## At1g49740 ((thale cress) hypothetical protein) in Arabidopsis thaliana

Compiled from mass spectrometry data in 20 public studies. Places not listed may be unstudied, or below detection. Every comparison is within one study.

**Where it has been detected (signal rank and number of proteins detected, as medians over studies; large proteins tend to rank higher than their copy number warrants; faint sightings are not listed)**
* seed [rank 870 of 7800 (1 study)]
* mature pollen [rank 810 of 3700 (1 study)]
* dry seed [rank 1200 of 2800 (1 study)]
* shoot [rank 2000 of 6100 (2 studies, 900 to 3000)]
* leaf [rank 1600 of 4000 (2 studies, 970 to 2300)]
* seedling [rank 2700 of 5600 (6 studies, 2400 to 3800)]
* leaf epidermis [rank 2500 of 3700 (1 study)]
* whole plant [rank 3100 of 4600 (3 studies, 2800 to 3500)]

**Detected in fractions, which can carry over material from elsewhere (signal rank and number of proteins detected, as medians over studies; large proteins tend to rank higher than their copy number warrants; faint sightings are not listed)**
* rosette, apoplast [rank 140 of 820 (1 study)]
* leaf, apoplastic fluid [rank 240 of 1300 (1 study)]
* seed, monosomes [rank 1300 of 6300 (1 study)]
* seed, polysomes [rank 1500 of 5300 (1 study)]

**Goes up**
* light-grown vs dark-grown [Arabidopsis thaliana cell suspension cultures]: 3.8-fold (n=4)

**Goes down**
* 72 h white light vs 0 h (etiolated) [whole seedlings of Arabidopsis thaliana Col-0 grown 3 days in the dark]: 1.9-fold (n=3)
* 96 h white light vs 0 h (etiolated) [whole seedlings of Arabidopsis thaliana Col-0 grown 3 days in the dark]: 1.6-fold (n=3)
* 150 mM NaCl for 2 days vs untreated, in Col-0 [seedlings of Arabidopsis thaliana Col-0]: 2.2-fold (n=3)